## myosin regulatory light chain 12B (MRLC2), Sus scrofa [XP_020951792.1]

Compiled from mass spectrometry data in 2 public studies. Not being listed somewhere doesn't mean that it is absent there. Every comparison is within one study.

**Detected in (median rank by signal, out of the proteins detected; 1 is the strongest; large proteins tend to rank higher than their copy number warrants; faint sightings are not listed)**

lung — rank 140 of 2400 (1 study)
airway leukocytes — rank 240 of 2400 (1 study)

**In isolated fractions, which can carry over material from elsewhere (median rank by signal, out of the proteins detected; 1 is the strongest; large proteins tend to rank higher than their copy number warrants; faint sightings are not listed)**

stomach, extracellular matrix — rank 99 of 560 (1 study)